Rattus norvegicus Gprc5a, G protein-coupled receptor, class C, group 5, member A

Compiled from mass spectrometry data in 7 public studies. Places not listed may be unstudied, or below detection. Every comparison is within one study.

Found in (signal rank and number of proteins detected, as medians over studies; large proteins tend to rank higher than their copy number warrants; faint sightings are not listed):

- lung | #710 of 7600 (2 studies, 550 to 860)
- bronchoalveolar lavage fluid | #550 of 1100 (1 study)
- cardiomyocytes | #1800 of 4700 (2 studies, 680 to 2900)
- Sertoli cells | #3100 of 4400 (1 study)

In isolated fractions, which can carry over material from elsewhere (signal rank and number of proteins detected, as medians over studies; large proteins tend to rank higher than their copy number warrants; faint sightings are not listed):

- L6 myoblasts, membranes | #1500 of 6200 (1 study)

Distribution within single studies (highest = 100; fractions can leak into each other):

- lung 100

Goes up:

- lung tissue of rats; 24 h after oleic acid vs before treatment: 2.2x (n=3)

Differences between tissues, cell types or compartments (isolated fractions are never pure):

- Rattus norvegicus; lung vs kidney: quantified only in lung (n=4)